Title: Exoproteome of Flavobacterium johnsoniae DSM2064 grown in phosphate-replete minimal medium

Flavobacterium johnsoniae is a soil and rhizosphere bacterium of the Bacteroidetes that glides over surfaces. It uses a type IX (Por) secretion system to export enzymes that break down polymers such as chitin. Here the strain was grown in a glucose minimal medium with ample phosphate (1.4 mM), and the proteins released into the culture medium were collected. This phosphate-replete culture is the control against which phosphate-starvation responses, such as induced phosphatases and outer-membrane transporters, are judged.

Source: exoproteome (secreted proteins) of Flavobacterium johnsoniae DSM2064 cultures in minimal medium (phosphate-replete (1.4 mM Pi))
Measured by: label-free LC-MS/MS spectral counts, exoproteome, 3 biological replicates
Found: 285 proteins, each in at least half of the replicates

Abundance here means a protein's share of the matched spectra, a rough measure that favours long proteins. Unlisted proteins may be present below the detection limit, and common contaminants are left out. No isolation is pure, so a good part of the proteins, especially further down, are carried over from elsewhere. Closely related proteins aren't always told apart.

1. NU08_0560 – chitinase | 4.6%
2. BB050_01059 – Formylglycine-generating sulfatase enzyme | 3.8%
3. pkn1_2 – GldK | 3.2%
4. SAMN02927916_4105 – Por secretion system C-terminal sorting domain-containing protein | 2.5%
5. SAMN02927916_1365 – Pectate lyase | 2.2%
6. BB050_00766 – Gliding motility protein GldO | 2.1%
7. lpd – Dihydrolipoyl dehydrogenase | 2.1%
8. eno – Enolase | 2.1%
9. metK – S-adenosylmethionine synthase | 1.8%
10. SAMN02927916_3564 – TonB-linked outer membrane protein, SusC/RagA family | 1.7%
11. NU08_1459 – L-glutamate gamma-semialdehyde dehydrogenase | 1.7%
12. SAMN02927916_1780 – Dihydrolipoyl dehydrogenase | 1.6%
13. BB050_02993 – Pregnancy-associated plasma protein-A | 1.5%
14. NU08_4542 – Por secretion system C-terminal sorting domain-containing protein | 1.5%
15. purL – Phosphoribosylformylglycinamidine synthase | 1.3%
16. NU08_2401 – Isocitrate dehydrogenase | 1.2%
17. NU08_3908 – Carboxypeptidase Q | 1.2%
18. ahcY – Adenosylhomocysteinase | 1.2%
19. glyA – Serine hydroxymethyltransferase | 1.1%
20. ilvD – Dihydroxy-acid dehydratase | 1%
21. NU08_2201 – TonB-dependent receptor, plug | 1%
22. gapN – Glyceraldehyde-3-phosphate dehydrogenase (NADP+) | 1%
23. BB050_02099 – Dipeptidyl-peptidase | 1%
24. gapA – Glyceraldehyde-3-phosphate dehydrogenase | 0.98%
25. SAMN02927916_0929 – Protein involved in gliding motility SprD | 0.95%
26. gcvP – Glycine dehydrogenase (decarboxylating) | 0.94%
27. SAMN02927916_3563 – Starch-binding associating with outer membrane | 0.93%
28. BB050_03030 – Susd and RagB outer membrane lipoprotein | 0.87%
29. NU08_1190 – Putative alpha amylase | 0.82%
30. NU08_2286 – Deoxyhypusine synthase | 0.81%
31. tpiA – Triosephosphate isomerase | 0.8%
32. serC – Phosphoserine aminotransferase | 0.79%
33. pgi – Glucose-6-phosphate isomerase | 0.79%
34. SAMN02927916_1183 – Xaa-Pro aminopeptidase | 0.79%
35. fbaA – Fructose-bisphosphate aldolase | 0.77%
36. dapD – 2,3,4,5-tetrahydropyridine-2,6-dicarboxylate N-succinyltransferase | 0.77%
37. oprF_1 – Outer membrane porin F | 0.75%
38. NU08_0353 – Branched-chain-amino-acid aminotransferase | 0.74%
39. NU08_1484 – DegT/DnrJ/EryC1/StrS aminotransferase | 0.73%
40. groEL – Chaperonin GroEL | 0.72%
41. BB050_01624 – T9SS C-terminal target domain-containing protein | 0.71%
42. gpmI – 2,3-bisphosphoglycerate-independent phosphoglycerate mutase | 0.68%
43. pgk – Phosphoglycerate kinase | 0.66%
44. BB050_01256 – Acetylornithine deacetylase/Succinyl-diaminopimelate desuccinylase | 0.66%
45. SAMN02927916_4106 – Por secretion system C-terminal sorting domain-containing protein | 0.64%
46. BB050_02377 – Outer membrane protein beta-barrel domain-containing protein | 0.58%
47. leuB_1 – 3-isopropylmalate dehydrogenase | 0.58%
48. pnp – Polyribonucleotide nucleotidyltransferase | 0.57%
49. NU08_4541 – Leucine-rich repeat-containing protein | 0.57%
50. sodA_2 – Superoxide dismutase | 0.57%
51. SAMN02927916_2465 – N-carbamoylputrescine amidase | 0.53%
52. acdA_2 – Cyclohex-1-ene-1-carbonyl-CoA dehydrogenase | 0.53%
53. gdhB – Glutamate dehydrogenase | 0.52%
54. folE – GTP cyclohydrolase 1 | 0.51%
55. SAMN02927916_1512 – Dipeptidase D | 0.49%
56. pfeA_3 – Ferric enterobactin receptor | 0.49%
57. xylA – Xylose isomerase | 0.49%
58. SAMN02927916_2389 – Por secretion system C-terminal sorting domain-containing protein | 0.46%
59. SAMN02927916_3538 – Peptidyl-dipeptidase Dcp | 0.46%
60. pfkA – ATP-dependent 6-phosphofructokinase | 0.45%
61. BB050_02529 – Uncharacterized protein | 0.45%
62. fabV – Enoyl-[acyl-carrier-protein] reductase | 0.44%
63. SAMN02927916_0204 – Periplasmic chaperone for outer membrane proteins Skp | 0.43%
64. purD – Phosphoribosylamine--glycine ligase | 0.42%
65. NU08_4469 – Putative outermembrane protein | 0.42%
66. NU08_1186 – Aconitate hydratase A | 0.41%
67. chiA1_1 – chitinase | 0.4%
68. SAMN02927916_2546 – Cysteine-rich secretory protein family protein | 0.4%
69. f1pep1 – prolyl oligopeptidase | 0.37%
70. NU08_2370 – Alpha-glucosidase | 0.36%
71. BB050_01152 – Outer membrane protein beta-barrel domain-containing protein | 0.36%
72. NU08_0767 – Uncharacterized protein | 0.36%
73. SAMN02927916_1457 – Iron complex outermembrane recepter protein | 0.35%
74. rplK – Large ribosomal subunit protein uL11 | 0.35%
75. BB050_03001 – BadF-type ATPase | 0.35%
76. tal_2 – Probable transaldolase | 0.35%
77. motB – Chemotaxis protein MotB | 0.35%
78. NU08_2947 – Fumarate hydratase class I | 0.34%
79. SAMN02927916_0729 – Por secretion system C-terminal sorting domain-containing protein | 0.33%
80. hemL – Glutamate-1-semialdehyde 2,1-aminomutase | 0.3%
81. dnaK – Chaperone protein DnaK | 0.29%
82. BB050_03140 – Secretion system C-terminal sorting domain-containing protein | 0.29%
83. rocA – L-glutamate gamma-semialdehyde dehydrogenase | 0.28%
84. NU08_3296 – Transketolase, central region | 0.28%
85. NU08_3385 – Asparagine synthetase B | 0.28%
86. NU08_1153 – Peptidase C25 | 0.27%
87. BB050_00765 – Protein involved in gliding motility GldN | 0.27%
88. SAMN02927916_1445 – DUF839 domain-containing protein | 0.27%
89. SAMN02927916_2659 – ornithine aminotransferase | 0.27%
90. sucD – Succinate--CoA ligase | 0.27%
91. sodC – Superoxide dismutase | 0.26%
92. ilvC – Ketol-acid reductoisomerase (NADP(+)) | 0.26%
93. SAMN02927916_2309 – Pimeloyl-ACP methyl ester carboxylesterase | 0.26%
94. UN65_10205 – DUF6443 domain-containing protein | 0.26%
95. SAMN02927916_3701 – Outer membrane protein OmpA | 0.25%
96. metZ – O-succinylhomoserine sulfhydrylase | 0.25%
97. NU08_1734 – Nicotinamide phosphoribosyltransferase | 0.25%
98. dnaN – Beta sliding clamp | 0.24%
99. kynU – Kynureninase | 0.24%
100. NU08_2333 – LVIVD repeat protein | 0.23%
101. SAMN02927916_4444 – Aminotransferase | 0.22%
102. NU08_3367 – chitinase | 0.22%
103. NU08_1152 – Type IX secretion system protein PorV domain-containing protein | 0.22%
104. SAMN02927916_1056 – Alpha/beta hydrolase | 0.21%
105. NU08_1999 – Peptidase M20 | 0.21%
106. fabF_1 – 3-oxoacyl-[acyl-carrier-protein] synthase 2 | 0.2%
107. aroA – 3-phosphoshikimate 1-carboxyvinyltransferase | 0.2%
108. hemB – Delta-aminolevulinic acid dehydratase | 0.2%
109. NU08_4078 – DUF1573 domain containing protein | 0.2%
110. SAMN02927916_1555 – Enamine deaminase RidA, house cleaning of reactive enamine intermediates, YjgF/YER057c/UK114 family | 0.2%
111. kbl – 2-amino-3-ketobutyrate coenzyme A ligase | 0.2%
112. NU08_2004 – Aminotransferase | 0.19%
113. aprN – Subtilisin NAT | 0.19%
114. pdhB – Pyruvate dehydrogenase E1 component beta subunit | 0.19%
115. pgl_1 – 6-phosphogluconolactonase | 0.18%
116. purC – Phosphoribosylaminoimidazole-succinocarboxamide synthase | 0.18%
117. BB050_03802 – SusD family protein | 0.18%
118. aspC – Aminotransferase | 0.18%
119. NU08_2074 – Putative periplasmic protein (DUF2271) | 0.18%
120. NU08_0305 – beta-N-acetylhexosaminidase | 0.18%
121. argF' – N-succinylornithine carbamoyltransferase | 0.18%
122. NU08_2867 – Bacteroidetes-specific putative membrane protein | 0.17%
123. NU08_1187 – Bifunctional aconitate hydratase 2/2-methylisocitrate dehydratase | 0.17%
124. BWK62_11260 – Endonuclease I | 0.17%
125. ysdC – Aminopeptidase YsdC | 0.17%
126. dapA – 4-hydroxy-tetrahydrodipicolinate synthase | 0.17%
127. rpiB – Ribose-5-phosphate isomerase B | 0.17%
128. SAMN02927916_2063 – TonB-linked outer membrane protein, SusC/RagA family | 0.16%
129. ftnA_2 – Ferritin | 0.16%
130. NU08_2508 – DUF1573 domain containing protein | 0.16%
131. SAMN02927916_0524 – SusE outer membrane protein | 0.16%
132. BB050_03029 – TonB-dependent Receptor Plug Domain protein | 0.16%, seen in 2 of 3
133. BWK62_11255 – Dihydrolipoyl dehydrogenase | 0.15%
134. SAMN02927916_4240 – Dipeptidyl aminopeptidase/acylaminoacyl peptidase | 0.15%
135. inlJ_1 – Internalin-J | 0.15%
136. dut – Deoxyuridine 5'-triphosphate nucleotidohydrolase | 0.15%
137. tuf – Elongation factor Tu | 0.15%
138. pksG – Polyketide biosynthesis 3-hydroxy-3-methylglutaryl-ACP synthase PksG | 0.15%
139. NU08_0001 – Type I phosphodiesterase/nucleotide pyrophosphatase | 0.15%
140. UN65_10090 – Type VI secretion system contractile sheath protein TssC | 0.15%
141. SAMN02927916_1345 – Tetratricopeptide repeat-containing protein | 0.14%
142. BB050_00036 – Uncharacterized protein | 0.14%
143. NU08_1493 – TPR repeat-containing protein | 0.14%
144. NU08_0814 – NADH-quinone oxidoreductase subunit F | 0.14%
145. amyS – Alpha-amylase | 0.14%
146. fabH_3 – Beta-ketoacyl-[acyl-carrier-protein] synthase III | 0.14%
147. NU08_2995 – OmpA/MotB domain-containing protein | 0.14%
148. NU08_3298 – Transketolase domain protein | 0.14%
149. NU08_2067 – RagB/SusD domain protein | 0.14%
150. SAMN02927916_3103 – Alanine dehydrogenase | 0.14%, seen in 2 of 3
151. SAMN02927916_2824 – Uncharacterized conserved protein YbbC, DUF1343 family | 0.13%
152. BB050_00767 – Protein involved in gliding motility GldM | 0.13%
153. BB050_00290 – M61 glycyl aminopeptidase | 0.13%, seen in 2 of 3
154. SAMN02927916_4467 – Peptidase M1 membrane alanine aminopeptidase domain-containing protein | 0.13%
155. SAMN02927916_3790 – PKD domain-containing protein | 0.13%
156. katG – Catalase-peroxidase | 0.13%
157. NU08_1648 – Riboflavin synthase | 0.13%
158. BWK62_00010 – RHS repeat-associated core domain-containing protein | 0.12%
159. BWK62_14115 – Type II and III secretion system protein | 0.12%
160. SAMN02927916_0110 – DUF541 domain-containing protein | 0.12%
161. NU08_2308 – UPF0173 metal-dependent hydrolase NU08_2308 | 0.12%
162. BB050_00569 – Uncharacterized protein | 0.12%
163. SAMN02927916_0445 – Iron complex outermembrane recepter protein | 0.12%
164. NU08_0306 – Beta-lactamase | 0.12%
165. NU08_4577 – Pectate lyase/Amb allergen | 0.12%
166. BB050_01279 – Lipoprotein | 0.11%
167. SAMN02927916_1482 – Phosphoribosyl 1,2-cyclic phosphate phosphodiesterase | 0.11%
168. NU08_1757 – Putative endoglucanase/xyloglucanase | 0.11%
169. prc_3 – C-terminal processing protease CtpA/Prc, contains a PDZ domain | 0.11%
170. BB050_02931 – Bacterial leucyl aminopeptidase | 0.11%
171. NU08_0898 – Membrane protein | 0.11%
172. SAMN02927916_2837 – Lipoprotein | 0.11%
173. SAMN02927916_4550 – PQQ-like domain-containing protein | 0.11%
174. purK – N5-carboxyaminoimidazole ribonucleotide synthase | 0.11%
175. asd – Aspartate-semialdehyde dehydrogenase | 0.11%
176. clpP – ATP-dependent Clp protease proteolytic subunit | 0.11%
177. BB050_00934 – Phage-related baseplate assembly protein | 0.11%
178. sucC – Succinate--CoA ligase | 0.11%
179. NU08_4008 – Bifunctional malic enzyme oxidoreductase/phosphotransacetylase | 0.11%
180. SAMN02927916_1140 – Homogentisate 1,2-dioxygenase | 0.1%
181. NU08_4212 – Putative secreted protein | 0.1%, seen in 2 of 3
182. SAMN02927916_2770 – Oxidoreductase | 0.1%
183. SAMN02927916_0620 – Iron complex outermembrane recepter protein | 0.1%
184. NU08_3140 – Dipeptidyl-peptidase | 0.1%
185. SAMN02927916_0719 – Muramoyltetrapeptide carboxypeptidase | 0.1%
186. BB050_02867 – Lipoprotein | 0.1%
187. hisG – ATP phosphoribosyltransferase | 0.1%
188. BB050_00226 – Azurin-2 | 0.1%
189. NU08_2340 – DUF2911 domain containing protein | 0.099%
190. ddl – D-alanine--D-alanine ligase | 0.099%
191. SAMN02927916_4207 – Uncharacterized protein | 0.094%
192. NU08_3654 – Cytosol non-specific dipeptidase | 0.091%
193. NU08_3701 – peptidylprolyl isomerase | 0.089%
194. BB050_01628 – Gliding motility-associated C-terminal domain-containing protein | 0.089%
195. SAMN02927916_1898 – Auto-transporter adhesin, head GIN domain | 0.089%
196. panD – Aspartate 1-decarboxylase | 0.089%
197. SAMN02927916_2010 – Uridine phosphorylase | 0.089%
198. BB050_01756 – DUF4270 domain-containing protein | 0.088%
199. BB050_04012 – Polysaccharide lyase 14 domain-containing protein | 0.088%
200. pyrE – Orotate phosphoribosyltransferase | 0.088%, seen in 2 of 3
201. BB050_01623 – Uncharacterized protein | 0.086%
202. pyrF – Orotidine 5'-phosphate decarboxylase | 0.085%
203. SAMN02927916_0628 – 3-isopropylmalate dehydratase | 0.085%
204. NU08_4555 – Beta-xylanase | 0.083%
205. NU08_1976 – Aspartate ammonia-lyase | 0.083%
206. BB050_01758 – Outer membrane receptor proteins, mostly Fe transport | 0.081%, seen in 2 of 3
207. NU08_3361 – RagB/SusD domain protein | 0.08%
208. SAMN02927916_2488 – Galactose mutarotase | 0.078%
209. NU08_3396 – DUF1508 domain containing protein | 0.076%
210. NU08_0788 – Peptidase S8/S53 subtilisin kexin sedolisin | 0.076%
211. FLACOL_00202 – 3-(3-hydroxyphenyl)propionate hydroxylase | 0.076%, seen in 2 of 3
212. pdhA – Pyruvate dehydrogenase E1 component subunit alpha | 0.075%
213. NU08_0723 – Aldose 1-epimerase | 0.075%
214. NU08_0704 – Histidine ammonia-lyase | 0.075%
215. ddc – Glutamate or tyrosine decarboxylase | 0.075%
216. SAMN02927916_0285 – Quinol:cytochrome c oxidoreductase pentaheme cytochrome subunit | 0.075%
217. pckA – Phosphoenolpyruvate carboxykinase (ATP) | 0.073%
218. folB – 7,8-dihydroneopterin aldolase | 0.073%
219. nagB – Glucosamine-6-phosphate deaminase | 0.072%, seen in 2 of 3
220. lolA_1 – Outer membrane lipoprotein-sorting protein | 0.072%, seen in 2 of 3
221. SAMN02927916_0525 – Starch-binding associating with outer membrane | 0.072%
222. SAMN02927916_0727 – Peptidase family M1 | 0.07%, seen in 2 of 3
223. prc_2 – Carboxyl-terminal processing protease | 0.07%, seen in 2 of 3
224. NU08_1559 – CARDB domain-containing protein | 0.065%
225. NU08_0787 – Internalin-related protein | 0.065%, seen in 2 of 3
226. NU08_1607 – 6-carboxy-5,6,7,8-tetrahydropterin synthase | 0.064%
227. xynZ_1 – Beta-xylanase | 0.064%
228. hemF – coproporphyrinogen oxidase | 0.064%
229. NU08_3726 – Putative SusD/RagB family lipoprotein | 0.064%
230. SAMN02927916_0492 – DUF4249 domain-containing protein | 0.064%
231. NU08_3171 – Peptidase M28 | 0.064%
232. kduI – 4-deoxy-L-threo-5-hexosulose-uronate ketol-isomerase | 0.062%
233. BB050_02933 – Dienelactone hydrolase | 0.062%
234. NU08_1681 – OmpA/MotB domain-containing protein | 0.062%
235. NU08_3634 – Phenol_MetA_deg domain containing protein | 0.062%
236. BB050_02770 – SusD family protein | 0.062%
237. BB050_01217 – Retaining alpha-galactosidase | 0.062%
238. BB050_01019 – DUF3127 domain-containing protein | 0.062%
239. SAMN02927916_1698 – DUF5723 domain-containing protein | 0.062%
240. ppa – Inorganic pyrophosphatase | 0.062%, seen in 2 of 3
241. NU08_3692 – Lipoprotein | 0.062%, seen in 2 of 3
242. pgl – 6-phosphogluconolactonase | 0.061%, seen in 2 of 3
243. BB050_02274 – HmuY protein | 0.061%
244. malS – Alpha-amylase | 0.061%
245. fabD – Malonyl CoA-acyl carrier protein transacylase | 0.059%, seen in 2 of 3
246. NU08_4384 – Xaa-Pro aminopeptidase | 0.059%, seen in 2 of 3
247. prs2 – Ribose-phosphate pyrophosphokinase 2 | 0.058%, seen in 2 of 3
248. NU08_4297 – Uncharacterized protein | 0.052%
249. UN65_08125 – Nicotinamide phosphoribosyltransferase | 0.052%
250. SAMN02927916_2490 – DUF3575 domain-containing protein | 0.051%
251. tolC – Outer membrane protein TolC | 0.049%, seen in 2 of 3
252. NU08_1986 – Alkaline phosphatase | 0.049%, seen in 2 of 3
253. SAMN02927916_1163 – PorZ N-terminal beta-propeller domain-containing protein | 0.049%
254. NU08_2811 – RagB/SusD domain-containing protein | 0.049%
255. NU08_1104 – Sulfite reductase (Ferredoxin) | 0.049%
256. queD – 6-carboxy-5,6,7,8-tetrahydropterin synthase | 0.049%
257. BB050_03021 – Glutamine cyclotransferase | 0.049%
258. NU08_3291 – Tetratricopeptide repeat protein | 0.049%
259. NU08_2865 – SprD | 0.049%
260. porV – PorV | 0.048%, seen in 2 of 3
261. BB050_00685 – Lipoprotein | 0.048%, seen in 2 of 3
262. leuS – Leucine--tRNA ligase | 0.048%, seen in 2 of 3
263. hutH – Histidine ammonia-lyase | 0.048%, seen in 2 of 3
264. NU08_2382 – Glutamate synthase | 0.048%, seen in 2 of 3
265. abfB – Extracellular exo-alpha-L-arabinofuranosidase | 0.046%, seen in 2 of 3
266. thiC – Phosphomethylpyrimidine synthase | 0.04%, seen in 2 of 3
267. leuC – 3-isopropylmalate dehydratase large subunit | 0.04%, seen in 2 of 3
268. rpsK – Small ribosomal subunit protein uS11 | 0.04%, seen in 2 of 3
269. SAMN02927916_2827 – beta-N-acetylhexosaminidase | 0.038%
270. NU08_4459 – Alkyl hydroperoxide reductase/ Thiol specific antioxidant/ Mal allergen | 0.038%
271. NU08_0361 – Carbonic anhydrase 2 | 0.038%
272. BB050_02990 – Lipoprotein | 0.038%
273. NU08_1563 – Dihydroorotase | 0.038%
274. SAMN02927916_0064 – Microcystin-dependent protein | 0.038%
275. SAMN02927916_2466 – Lipoprotein | 0.038%
276. SAMN02927916_0490 – TonB-dependent Receptor Plug Domain | 0.037%, seen in 2 of 3
277. NU08_3090 – Citrate synthase | 0.037%, seen in 2 of 3
278. lpdA – Dihydrolipoyl dehydrogenase | 0.037%, seen in 2 of 3
279. BB050_02413 – Methylamine dehydrogenase heavy chain (MADH) | 0.037%, seen in 2 of 3
280. NU08_1524 – chorismate mutase | 0.037%, seen in 2 of 3
281. NU08_4303 – PKD domain containing protein | 0.037%, seen in 2 of 3
282. SAMN02927916_3777 – Fibronectin type-III domain-containing protein | 0.037%, seen in 2 of 3
283. SAMN02927916_1063 – G-D-S-L family lipolytic protein | 0.035%, seen in 2 of 3
284. amiA – N-acetylmuramoyl-L-alanine amidase | 0.035%, seen in 2 of 3
285. gndA – 6-phosphogluconate dehydrogenase, decarboxylating | 0.035%, seen in 2 of 3

A chitinase leads the list, and several proteins carrying the Por secretion system C-terminal sorting domain rank highly, as expected for cargo of the type IX secretion system. Gliding motility and secretion components (GldK, GldO, GldN, SprD) and SusC/SusD-type outer membrane transport proteins are also prominent. Many cytoplasmic enzymes, such as enolase, glyceraldehyde-3-phosphate dehydrogenase and S-adenosylmethionine synthase, suggest some cell lysis or outer-membrane vesicle release, and protein names are taken from annotations of closely related Flavobacterium species. Values are each protein's share of the total spectral counts in the exoproteome, not absolute amounts.